== SAUSA300_1118 Uncharacterized protein, Staphylococcus aureus ==

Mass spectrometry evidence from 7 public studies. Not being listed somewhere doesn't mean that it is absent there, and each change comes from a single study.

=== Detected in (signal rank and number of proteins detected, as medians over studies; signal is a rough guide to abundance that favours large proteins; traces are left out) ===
- cultured cells	no. 390 of 1400 (7 studies, 290 to 510)

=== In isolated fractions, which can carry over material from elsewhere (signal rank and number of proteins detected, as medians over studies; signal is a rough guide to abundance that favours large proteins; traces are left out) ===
- cultured cells, culture medium	no. 180 of 1400 (1 study)

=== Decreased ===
- secreted proteins from Staphylococcus aureus USA300 LAC cultures grown in TSB; 16 h vs 3 h of growth: 2.8× (n=4)